== B6UB73 – APx1-Cytosolic Ascorbate Peroxidase in Zea mays ==

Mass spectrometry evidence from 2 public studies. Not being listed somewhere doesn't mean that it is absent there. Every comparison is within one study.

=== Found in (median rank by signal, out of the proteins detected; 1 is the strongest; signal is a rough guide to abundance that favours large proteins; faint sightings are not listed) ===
  callus — rank 79 of 1400 (1 study)
  embryo — rank 200 of 1700 (1 study)
  root — rank 700 of 5200 (1 study)

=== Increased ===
  callus induced from immature embryo (one month) vs immature embryo, in callus induced in culture from immature zygotic embryos of maize Tuxpeño VS-535 vs immature zygotic embryos of maize Tuxpeño VS-535: 2.3-fold (n=3)
  callus induced from mature embryo (one month) vs mature embryo, in callus induced in culture from mature zygotic embryos of maize Tuxpeño VS-535 vs mature zygotic embryos of maize Tuxpeño VS-535: 2-fold (n=3)

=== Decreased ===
  mature embryo vs immature embryo, in mature zygotic embryos of maize Tuxpeño VS-535 vs immature zygotic embryos of maize Tuxpeño VS-535: 1.8-fold (n=3)